# Serine--tRNA ligase (serS), Rhizobium favelukesii

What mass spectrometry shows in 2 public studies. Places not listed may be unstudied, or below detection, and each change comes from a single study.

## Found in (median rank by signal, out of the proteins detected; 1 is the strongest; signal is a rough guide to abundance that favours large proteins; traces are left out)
- cultured cells	#640 of 3300 (1 study)

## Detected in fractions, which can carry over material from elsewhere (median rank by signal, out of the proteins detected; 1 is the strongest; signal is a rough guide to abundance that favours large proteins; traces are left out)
- cultured cells, membranes	#410 of 2800 (1 study)
- cultured cells, cytosol	#350 of 1800 (1 study)